## CYP74A1 (Allene oxide synthase 1, chloroplastic) in Oryza sativa

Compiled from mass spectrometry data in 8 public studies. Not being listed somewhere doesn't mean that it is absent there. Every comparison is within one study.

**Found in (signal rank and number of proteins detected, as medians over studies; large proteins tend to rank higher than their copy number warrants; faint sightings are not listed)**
• leaf (Oryza sativa with Magnaporthe oryzae)	no. 720 of 2300 (1 study)
• leaf	no. 1500 of 6800 (6 studies, 840 to 5600)
• shoot (Oryza sativa with Rhizoctonia solani)	no. 1300 of 4300 (1 study)
• shoot	no. 1400 of 4300 (1 study)
• seedling	no. 2200 of 4200 (1 study)

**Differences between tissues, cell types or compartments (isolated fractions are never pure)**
• seed vs leaf [Oryza sativa]: 7x lower (n=3)